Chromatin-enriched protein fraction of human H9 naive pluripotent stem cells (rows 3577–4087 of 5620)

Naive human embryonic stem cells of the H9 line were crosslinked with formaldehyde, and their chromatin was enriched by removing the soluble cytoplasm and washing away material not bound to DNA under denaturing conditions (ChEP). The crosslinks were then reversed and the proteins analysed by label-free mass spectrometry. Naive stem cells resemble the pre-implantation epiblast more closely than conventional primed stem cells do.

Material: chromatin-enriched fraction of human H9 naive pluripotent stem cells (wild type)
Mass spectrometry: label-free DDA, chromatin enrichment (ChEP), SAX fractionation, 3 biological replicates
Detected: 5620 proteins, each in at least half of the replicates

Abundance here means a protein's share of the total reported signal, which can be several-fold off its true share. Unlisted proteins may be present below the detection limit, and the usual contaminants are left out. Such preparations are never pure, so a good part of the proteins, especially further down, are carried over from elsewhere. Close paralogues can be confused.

LRRFIP1 [Q32MZ4] — 25 ppm
NSL1 [Q96IY1] — 25 ppm
MRPS6 [P82932] — 25 ppm
TWF1 [Q12792] — 25 ppm
APTX [Q7Z2E3] — 25 ppm
TRAPPC12 [Q8WVT3] — 25 ppm
STK10 [O94804] — 25 ppm
TBCK [Q8TEA7] — 25 ppm
SHCBP1 [Q8NEM2] — 25 ppm
PFDN1 [O60925] — 25 ppm
EXOSC1 [Q9Y3B2] — 25 ppm
TP53BP2 [Q13625] — 25 ppm
GSTM2 [P28161] — 25 ppm
FBXO6 [Q9NRD1] — 25 ppm, found in 2 of 3
CISD2 [Q8N5K1] — 25 ppm
ITM2C [Q9NQX7] — 25 ppm
PCYOX1 [Q9UHG3] — 25 ppm
ATN1 [P54259] — 25 ppm
C8orf33 [Q9H7E9] — 25 ppm
SUPT20H [Q8NEM7] — 25 ppm
ZNF622 [Q969S3] — 25 ppm
TARS2 [Q9BW92] — 25 ppm
POMK [Q9H5K3] — 25 ppm
CHD2 [O14647] — 24 ppm
CENPC [Q03188] — 24 ppm
SNX15 [Q9NRS6] — 24 ppm
NDUFS8 [O00217] — 24 ppm
MALT1 [Q9UDY8] — 24 ppm
REXO2 [Q9Y3B8] — 24 ppm
PASK [Q96RG2] — 24 ppm
ALDH9A1 [P49189] — 24 ppm
DUSP9 [Q99956] — 24 ppm
PKM2 [Q504U3] — 24 ppm
CERS2 [Q96G23] — 24 ppm
CEP131 [Q9UPN4] — 24 ppm
RBL1 [P28749] — 24 ppm
PRR14L [Q5THK1] — 24 ppm
MON1B [Q7L1V2] — 24 ppm
RAB18 [Q9NP72] — 24 ppm
TLK1 [Q9UKI8] — 24 ppm
TMTC3 [Q6ZXV5] — 24 ppm
RUFY3 [Q7L099] — 24 ppm
WIPF3 [A6NGB9] — 24 ppm
MRPS17 [Q9Y2R5] — 24 ppm
PHKB [Q93100] — 24 ppm
VPS25 [Q9BRG1] — 24 ppm
OTUD4 [Q01804] — 24 ppm
STXBP3 [O00186] — 24 ppm
MRGBP [Q9NV56] — 24 ppm
HJURP [Q8NCD3] — 24 ppm
TDRP [Q86YL5] — 24 ppm
TYMS [P04818] — 24 ppm
HELZ [P42694] — 24 ppm
IFT27 [Q9BW83] — 24 ppm
KATNA1 [O75449] — 24 ppm
UGCG [Q16739] — 24 ppm
ZNF532 [Q9HCE3] — 24 ppm
CDKAL1 [Q5VV42] — 24 ppm
ACAD9 [Q9H845] — 24 ppm
RHPN2 [Q8IUC4] — 24 ppm
GPHN [Q9NQX3] — 24 ppm
ABHD17B [Q5VST6] — 24 ppm, found in 2 of 3
RSPRY1 [Q96DX4] — 24 ppm
PEX5 [P50542] — 24 ppm
EXOC5 [O00471] — 24 ppm
TELO2 [Q9Y4R8] — 24 ppm
CCZ1/CCZ1B [P86791] — 24 ppm
APEH [P13798] — 24 ppm
SLU7 [O95391] — 24 ppm
RAD17 [O75943] — 24 ppm
TRAM1 [Q15629] — 24 ppm
CBR3 [O75828] — 24 ppm
HIRA [P54198] — 24 ppm
VCPIP1 [Q96JH7] — 24 ppm
ACTR10 [Q9NZ32] — 24 ppm
STAT5B [P51692] — 24 ppm
ECI1 [P42126] — 24 ppm
JMJD1C [Q15652] — 24 ppm
MAP2K6 [P52564] — 24 ppm
MRPL38 [Q96DV4] — 24 ppm
L3MBTL3 [Q96JM7] — 24 ppm
NHEJ1 [Q9H9Q4] — 24 ppm
PSPH [P78330] — 24 ppm
ITPR2 [Q14571] — 24 ppm
CBLL1 [Q75N03] — 24 ppm
PBXIP1 [Q96AQ6] — 24 ppm
NDUFS2 [O75306] — 24 ppm
PFKFB4 [Q16877] — 24 ppm
ALKBH1 [Q13686] — 24 ppm
GINS1 [Q14691] — 24 ppm
MED9 [Q9NWA0] — 24 ppm
TAF1C [Q15572] — 24 ppm
C3orf38 [Q5JPI3] — 24 ppm
ATP6AP2 [O75787] — 24 ppm
PRKCZ [Q05513] — 24 ppm
B4DJJ1 cDNA FLJ60274, moderately similar to Homo sapiens tripartite motif-containing 60 (TRIM60), mRNA — 24 ppm
OSBPL3 [Q9H4L5] — 24 ppm
KYAT3 [Q6YP21] — 24 ppm
SQSTM1 [Q13501] — 24 ppm
MTDH [Q86UE4] — 24 ppm
DNTTIP1 [Q9H147] — 24 ppm
MESD [Q14696] — 24 ppm
DCXR [Q7Z4W1] — 23 ppm
LAMB3 [Q13751] — 23 ppm
SKA1 [Q96BD8] — 23 ppm
UIMC1 [Q96RL1] — 23 ppm
AXIN1 [O15169] — 23 ppm
MAPKAP1 [Q9BPZ7] — 23 ppm
PSMC3IP [Q9P2W1] — 23 ppm
INTS10 [Q9NVR2] — 23 ppm
Q68D38 cDNA FLJ10358 fis, clone NT2RM2001238, highly similar to Glutaminase kidney isoform, mitochondrial — 23 ppm
KANK2 [Q63ZY3] — 23 ppm
HCCS [P53701] — 23 ppm
MAP3K2 [Q9Y2U5] — 23 ppm
TLK2 [Q86UE8] — 23 ppm
CDC42BPA [Q5VT25] — 23 ppm
PHF14 [O94880] — 23 ppm
FAM120C [Q9NX05] — 23 ppm
CRCP [O75575] — 23 ppm
RABGGTA [Q92696] — 23 ppm
SNTB2 [Q13425] — 23 ppm
BSDC1 [Q9NW68] — 23 ppm
DPP3 [Q9NY33] — 23 ppm
FLJ00353 [Q8NF45] — 23 ppm
L2HGDH [Q9H9P8] — 23 ppm
GNPAT [O15228] — 23 ppm
SUCLG1 [P53597] — 23 ppm
WDR59 [Q6PJI9] — 23 ppm
MAEA [Q7L5Y9] — 23 ppm
ICE1 [Q9Y2F5] — 23 ppm
C2CD4C [Q8TF44] — 23 ppm
NATD1 [Q8N6N6] — 23 ppm
CHUK [O15111] — 23 ppm
AAGAB [Q6PD74] — 23 ppm, found in 2 of 3
CTDP1 [Q9Y5B0] — 23 ppm
VDAC3 [Q9Y277] — 23 ppm
RESF1 [Q9HCM1] — 23 ppm
MIDEAS [Q6PJG2] — 23 ppm
MTCH2 [Q9Y6C9] — 23 ppm
DHX34 [Q14147] — 23 ppm
PWWP2A [Q96N64] — 23 ppm
FAIM [Q9NVQ4] — 23 ppm
ISOC2 [Q96AB3] — 23 ppm
NCK1 [P16333] — 23 ppm
TKFC [Q3LXA3] — 23 ppm
MPDZ [O75970] — 23 ppm
NAT1 [P18440] — 23 ppm
TBCEL [Q5QJ74] — 23 ppm
RNF31 [Q96EP0] — 23 ppm
BRPF3 [Q9ULD4] — 23 ppm
PSMB5 [P28074] — 23 ppm
AP1M1 [Q9BXS5] — 23 ppm
THEMIS2 [Q5TEJ8] — 23 ppm
EEFSEC [P57772] — 23 ppm
PI4KA [P42356] — 23 ppm
GRIPAP1 [Q4V328] — 23 ppm
NARS2 [Q96I59] — 23 ppm
ITPR3 [Q14573] — 23 ppm
COG4 [Q9H9E3] — 23 ppm
FAM76B [Q5HYJ3] — 23 ppm
DPM3 [Q9P2X0] — 23 ppm
RLF [Q13129] — 23 ppm
RAB3GAP2 [Q9H2M9] — 23 ppm
PDP1 [Q9P0J1] — 23 ppm, found in 2 of 3
STX5 [Q13190] — 23 ppm
RIOK1 [Q9BRS2] — 23 ppm
RAB9A [P51151] — 23 ppm
ATP6V0A1 [Q93050] — 23 ppm
LSR [Q86X29] — 23 ppm
AKNA [Q7Z591] — 23 ppm
CDK5RAP2 [Q96SN8] — 23 ppm
NR2F6 [P10588] — 22 ppm
HEBP1 [Q9NRV9] — 22 ppm
ZFYVE21 [Q9BQ24] — 22 ppm
SSNA1 [O43805] — 22 ppm
USP47 [Q96K76] — 22 ppm
GEMIN6 [Q8WXD5] — 22 ppm
MGMT [P16455] — 22 ppm
CWF19L2 [Q2TBE0] — 22 ppm
CNNM4 [Q6P4Q7] — 22 ppm
PIK3C3 [Q8NEB9] — 22 ppm
MSI2 [Q96DH6] — 22 ppm
CYFIP2 [Q96F07] — 22 ppm
YEATS2 [Q9ULM3] — 22 ppm
EMC8 [O43402] — 22 ppm
NUDT1 [P36639] — 22 ppm
TSEN54 [Q7Z6J9] — 22 ppm
HIRIP3 [Q9BW71] — 22 ppm
CCNA2 [P20248] — 22 ppm
BANP [Q8N9N5] — 22 ppm
MOCS3 [O95396] — 22 ppm
KDM2B [Q8NHM5] — 22 ppm
STUB1 [Q9UNE7] — 22 ppm
MAP4K3 [Q8IVH8] — 22 ppm
VPS37C [A5D8V6] — 22 ppm
SRPK2 [P78362] — 22 ppm
TAF3 [Q5VWG9] — 22 ppm
SLC30A6 [Q6NXT4] — 22 ppm
FNTB [P49356] — 22 ppm
ASF1A [Q9Y294] — 22 ppm
BRWD3 [Q6RI45] — 22 ppm
SIX4 [Q9UIU6] — 22 ppm
FBXL12 [Q9NXK8] — 22 ppm
XRN1 [Q8IZH2] — 22 ppm
XPNPEP3 [Q9NQH7] — 22 ppm
MFN2 [O95140] — 22 ppm
GCDH [Q92947] — 22 ppm
DUSP3 [P51452] — 22 ppm
TRAPPC8 [Q9Y2L5] — 22 ppm
HPS3 [Q969F9] — 22 ppm
GALK2 [Q01415] — 22 ppm
RABGAP1 [Q9Y3P9] — 22 ppm
AS3MT [Q9HBK9] — 22 ppm
TASOR2 [Q5VWN6] — 22 ppm
UBE2F [Q969M7] — 22 ppm
WDR91 [A4D1P6] — 22 ppm
SORD [Q00796] — 22 ppm
QSER1 [Q2KHR3] — 22 ppm
SMAD5 [Q99717] — 22 ppm
NF2 [P35240] — 22 ppm
FBXW11 [Q9UKB1] — 22 ppm
ARPP19 [P56211] — 22 ppm
ICE2 [Q659A1] — 22 ppm
ZNF346 [Q9UL40] — 22 ppm
CYB5R2 [Q6BCY4] — 22 ppm
KIF1C [O43896] — 22 ppm
VPS33A [Q96AX1] — 22 ppm
MTF2 [Q9Y483] — 22 ppm
PLEKHO2 [Q8TD55] — 22 ppm
MAP4K4 [O95819] — 22 ppm
LETM1 [O95202] — 22 ppm
RALGAPB [Q86X10] — 22 ppm
PFN2 [C9J0J7] — 22 ppm
DHX35 [Q9H5Z1] — 22 ppm
CHCHD5 [Q9BSY4] — 22 ppm
POLRMT [O00411] — 22 ppm
ATAD1 [Q8NBU5] — 21 ppm
FHOD1 [Q9Y613] — 21 ppm
TIPIN [Q9BVW5] — 21 ppm
MGME1 [Q9BQP7] — 21 ppm
JARID2 [Q92833] — 21 ppm
ZBTB2 [Q8N680] — 21 ppm
DFFB [O76075] — 21 ppm
CCDC77 [Q9BR77] — 21 ppm
KLC4 [Q9NSK0] — 21 ppm
HAUS7 [Q99871] — 21 ppm
DYNLT3 [P51808] — 21 ppm
CPOX [P36551] — 21 ppm
IFT25 [Q9Y547] — 21 ppm
MED21 [Q13503] — 21 ppm
ITCH [Q96J02] — 21 ppm
MRPL4 [Q9BYD3] — 21 ppm
TRIT1 [Q9H3H1] — 21 ppm
RNF169 [Q8NCN4] — 21 ppm
KMT2A [Q03164] — 21 ppm
PMM1 [Q92871] — 21 ppm
KIF15 [Q9NS87] — 21 ppm
MAPK9 [P45984] — 21 ppm
KIF20A [O95235] — 21 ppm
DCP2 [Q8IU60] — 21 ppm
CPT2 [P23786] — 21 ppm
PIP4P1 [Q86T03] — 21 ppm
INO80E [Q8NBZ0] — 21 ppm
MARK2 [Q7KZI7] — 21 ppm
CASP8 [Q14790] — 21 ppm
FIBP [O43427] — 21 ppm
ZWINT [O95229] — 21 ppm
OVCA2 [Q8WZ82] — 21 ppm
BCL9 [O00512] — 21 ppm
TRIM6 [Q9C030] — 21 ppm
FASTKD2 [Q9NYY8] — 21 ppm
TFAP4 [Q01664] — 21 ppm
E2F6 [O75461] — 21 ppm
KDM5A [P29375] — 21 ppm
PPL [O60437] — 21 ppm
ALDH6A1 [Q02252] — 21 ppm
ZMIZ2 [Q8NF64] — 21 ppm
CDC7 [O00311] — 21 ppm
STARD4 [Q96DR4] — 21 ppm
MTFR1 [Q15390] — 21 ppm
CBX2 [Q14781] — 21 ppm
MYO1G [B0I1T2] — 21 ppm
CXorf38 [Q8TB03] — 21 ppm
UTRN [P46939] — 21 ppm
POLR3B [Q9NW08] — 21 ppm
COL4A2 [P08572] — 21 ppm
PAN2 [Q504Q3] — 21 ppm
EEF2K [O00418] — 21 ppm
ZFAND1 [Q8TCF1] — 21 ppm
PSMB7 [Q99436] — 21 ppm
CAMK2D [Q13557] — 21 ppm
TRIM59 [Q8IWR1] — 21 ppm
CTSD [P07339] — 21 ppm
CPNE2 [Q96FN4] — 21 ppm
DOHH [Q9BU89] — 21 ppm
BCR [P11274] — 21 ppm
ZNF330 [Q9Y3S2] — 21 ppm
RRAD [P55042] — 21 ppm, found in 2 of 3
COX2 [A0A0N6YNR7] — 21 ppm
BCL10 [O95999] — 21 ppm
IRF2BP1 [Q8IU81] — 21 ppm
PHLDB1 [Q86UU1] — 21 ppm
WRAP53 [Q9BUR4] — 21 ppm
FEZ2 [Q9UHY8] — 21 ppm
RNF25 [Q96BH1] — 21 ppm
ERGIC1 [Q969X5] — 21 ppm
CHTF8 [P0CG13] — 21 ppm
GALNT2 [Q10471] — 21 ppm
VTI1B [Q9UEU0] — 21 ppm
MRPS5 [P82675] — 21 ppm
SMAD2 [Q15796] — 21 ppm
TOE1 [Q96GM8] — 21 ppm
FAM151A [Q8WW52] — 21 ppm
PTER [Q96BW5] — 21 ppm
SH3BP1 [Q9Y3L3] — 21 ppm
RMND1 [Q9NWS8] — 21 ppm
MED13L [Q71F56] — 21 ppm
STAMBP [O95630] — 20 ppm
TAX1BP3 [O14907] — 20 ppm
IPO13 [O94829] — 20 ppm
SGTB [Q96EQ0] — 20 ppm
VPS11 [Q9H270] — 20 ppm
PUS3 [Q9BZE2] — 20 ppm
ARID4B [Q4LE39] — 20 ppm
TAF5L [O75529] — 20 ppm
CAPN7 [Q9Y6W3] — 20 ppm
ARHGAP19 [Q14CB8] — 20 ppm
MAST2 [Q6P0Q8] — 20 ppm
MTMR6 [Q9Y217] — 20 ppm
NFKBIL1 [Q9UBC1] — 20 ppm
MID1IP1 [Q9NPA3] — 20 ppm
ZZZ3 [Q8IYH5] — 20 ppm
SETD1A [O15047] — 20 ppm
SELENOT [P62341] — 20 ppm
OS9 [Q13438] — 20 ppm
SLC44A1 [Q8WWI5] — 20 ppm
KIF13B [Q9NQT8] — 20 ppm
ATAD2 [Q6PL18] — 20 ppm
ARHGAP10 [A1A4S6] — 20 ppm
EIF4G3 [O43432] — 20 ppm
BICRA [Q9NZM4] — 20 ppm
ITSN2 [Q9NZM3] — 20 ppm
NUCB2 [P80303] — 20 ppm
HMGN3 [Q15651] — 20 ppm
STYX [Q8WUJ0] — 20 ppm
SRSF8 [Q9BRL6] — 20 ppm
CARMIL1 [Q5VZK9] — 20 ppm
MAN1B1 [Q9UKM7] — 20 ppm
MIX23 [Q4VC31] — 20 ppm
WDR45B [Q5MNZ6] — 20 ppm
GPATCH1 [Q9BRR8] — 20 ppm
METTL2B [Q6P1Q9] — 20 ppm
NIF3L1 [Q9GZT8] — 20 ppm
TOR1AIP2 [Q8NFQ8] — 20 ppm
WASF2 [Q9Y6W5] — 20 ppm
INTS8 [Q75QN2] — 20 ppm
SUMF2 [Q8NBJ7] — 20 ppm
ATPAF1 [Q5TC12] — 20 ppm
NAV2 [Q8IVL1] — 20 ppm
ZNF787 [Q6DD87] — 20 ppm
VPS13C [Q709C8] — 20 ppm
CMIP [Q8IY22] — 20 ppm
HOOK2 [Q96ED9] — 20 ppm
TDRKH [Q9Y2W6] — 20 ppm
PRPF40B [Q6NWY9] — 20 ppm
RMDN3 [Q96TC7] — 20 ppm
FKBP2 [P26885] — 20 ppm
ARMC10 [Q8N2F6] — 20 ppm
LZTFL1 [Q9NQ48] — 20 ppm
LRCH3 [Q96II8] — 20 ppm
ENGASE [Q8NFI3] — 20 ppm
TMEM205 [Q6UW68] — 20 ppm
ILVBL [A1L0T0] — 20 ppm
HZGJ [Q86YQ0] — 20 ppm
LDAH [Q9H6V9] — 20 ppm
CDC37L1 [Q7L3B6] — 20 ppm
MCCC1 [Q96RQ3] — 20 ppm
GRK2 [P25098] — 20 ppm
GIT2 [Q14161] — 20 ppm
ZNF581 [Q9P0T4] — 20 ppm
C5orf22 [Q49AR2] — 20 ppm
RABL6 [Q3YEC7] — 20 ppm
ZMIZ1 [Q9ULJ6] — 20 ppm
DPF1 [J3KQY6] — 20 ppm
LRCH4 [O75427] — 20 ppm
MYCN [P04198] — 20 ppm
AAMP [Q13685] — 20 ppm
PAAF1 [Q9BRP4] — 20 ppm
AP3S1 [Q92572] — 20 ppm
ARK2N [Q96B23] — 20 ppm
CHEK2 [O96017] — 20 ppm
QNG1 [Q5T6V5] — 20 ppm
TERF2IP [Q9NYB0] — 20 ppm
B2R959 cDNA, FLJ94229, highly similar to Homo sapiens heterogeneous nuclear ribonucleoprotein L (HNRPL),mRNA — 20 ppm
NAA30 [Q147X3] — 20 ppm
ARHGAP8 [P85298] — 20 ppm
RPP25L [Q8N5L8] — 20 ppm
RPL29 [P47914] — 20 ppm
VAPB [O95292] — 20 ppm
F4ZW66 NF110b — 20 ppm, found in 2 of 3
RENBP [P51606] — 20 ppm
PRMT7 [Q9NVM4] — 20 ppm
CUSTOS [Q96C57] — 20 ppm
SEPSECS [Q9HD40] — 20 ppm, found in 2 of 3
ACD [Q96AP0] — 20 ppm
POMP [Q9Y244] — 20 ppm
PDPK1/PDPK2P [O15530] — 20 ppm
ARL14EP [Q8N8R7] — 19 ppm
AK6 [Q9Y3D8] — 19 ppm
ADA [P00813] — 19 ppm
NCALD [P61601] — 19 ppm
RXRB [P28702] — 19 ppm
FAM83D [Q9H4H8] — 19 ppm
MED25 [Q71SY5] — 19 ppm
GEMIN2 [O14893] — 19 ppm
CTDSPL2 [Q05D32] — 19 ppm
DAAM1 [Q9Y4D1] — 19 ppm
NSMAF [Q92636] — 19 ppm
NUB1 [Q9Y5A7] — 19 ppm
RMC1 [Q96DM3] — 19 ppm
VPS52 [Q8N1B4] — 19 ppm
SSBP3/SSBP2 [Q9BWW4] — 19 ppm
PSRC1 [Q6PGN9] — 19 ppm
CAMSAP2 [Q08AD1] — 19 ppm
GADD45GIP1 [Q8TAE8] — 19 ppm
RPS6KA4 [O75676] — 19 ppm
LPCAT4 [Q643R3] — 19 ppm
UBASH3B [Q8TF42] — 19 ppm
ATP13A3 [Q9H7F0] — 19 ppm
CELF2 [O95319] — 19 ppm
USP32 [Q8NFA0] — 19 ppm
PELO [Q9BRX2] — 19 ppm
TST [Q16762] — 19 ppm
RAB3IL1 [Q8TBN0] — 19 ppm
SAP30 [O75446] — 19 ppm
MFN1 [Q8IWA4] — 19 ppm
RAP2C [Q9Y3L5] — 19 ppm
TM9SF2 [Q99805] — 19 ppm
MED10 [Q9BTT4] — 19 ppm
PNISR [Q8TF01] — 19 ppm
CCDC59 [Q9P031] — 19 ppm
FBXO22 [Q8NEZ5] — 19 ppm
CASTOR2 [A6NHX0] — 19 ppm
ARRB1 [P49407] — 19 ppm
MICALL1 [Q8N3F8] — 19 ppm
NFKB1 [P19838] — 19 ppm
DCAF11 [Q8TEB1] — 19 ppm
DNAJC21 [Q5F1R6] — 19 ppm
JADE2 [Q9NQC1] — 19 ppm
SIN3B [O75182] — 19 ppm
PRUNE2 [D6RTK6] — 19 ppm
AEBP2 [Q6ZN18] — 19 ppm
C1orf52 [Q8N6N3] — 19 ppm
MZT2A [Q6P582] — 19 ppm
GNA11 [P29992] — 19 ppm
EXO1 [Q9UQ84] — 19 ppm
PPA2 [Q9H2U2] — 19 ppm
CNPY3 [Q9BT09] — 19 ppm
SPTY2D1 [Q68D10] — 19 ppm
DNAJC16 [Q9Y2G8] — 19 ppm
ATP6V0A2 [Q9Y487] — 19 ppm
FLOT1 [O75955] — 19 ppm
AFAP1 [Q8N556] — 19 ppm
RCBTB1 [Q8NDN9] — 19 ppm
PYCR3 [Q53H96] — 19 ppm
ABRAXAS2 [Q15018] — 19 ppm
FAM91A1 [Q658Y4] — 19 ppm
VPS8 [Q8N3P4] — 19 ppm
CNOT6L [Q96LI5] — 19 ppm
EPHB4 [P54760] — 19 ppm
PRKRIP1 [Q9H875] — 19 ppm
SEPTIN6 [Q14141] — 19 ppm
MVK [Q03426] — 19 ppm
TERF1 [P54274] — 19 ppm
THAP12 [O43422] — 19 ppm
SAR1B [Q9Y6B6] — 19 ppm
RSBN1 [Q5VWQ0] — 19 ppm
KLF3 [P57682] — 19 ppm
CC2D1A [Q6P1N0] — 19 ppm
CDCA5 [Q96FF9] — 19 ppm
ZNF512 [Q96ME7] — 18 ppm
BLTP2 [Q14667] — 18 ppm
MRFAP1 [Q9Y605] — 18 ppm
SMG5 [Q9UPR3] — 18 ppm
TDP2 [O95551] — 18 ppm
ALG1 [Q9BT22] — 18 ppm
CENPF [P49454] — 18 ppm
PAPOLG [Q9BWT3] — 18 ppm
SASS6 [Q6UVJ0] — 18 ppm, found in 2 of 3
EXOC3 [O60645] — 18 ppm
TRAPPC10 [P48553] — 18 ppm
ARPC1A [Q92747] — 18 ppm, found in 2 of 3
IVNS1ABP [Q9Y6Y0] — 18 ppm
MAIP1 [Q8WWC4] — 18 ppm
STK3 [Q13188] — 18 ppm
FPGT [O14772] — 18 ppm, found in 2 of 3
PRUNE1 [Q86TP1] — 18 ppm
RPAP2 [Q8IXW5] — 18 ppm
UQCRFS1/UQCRFS1P1 [P47985] — 18 ppm
CUX1 [Q13948] — 18 ppm
COX5B [P10606] — 18 ppm
DGKZ [Q13574] — 18 ppm
PSMB1 [P20618] — 18 ppm
CBX4 [O00257] — 18 ppm
PTP4A1 [Q93096] — 18 ppm
KIDINS220 [Q9ULH0] — 18 ppm
NAV1 [Q8NEY1] — 18 ppm
HELZ2 [Q9BYK8] — 18 ppm
TRIM2 [Q9C040] — 18 ppm
ISG15 [P05161] — 18 ppm
RINT1 [Q6NUQ1] — 18 ppm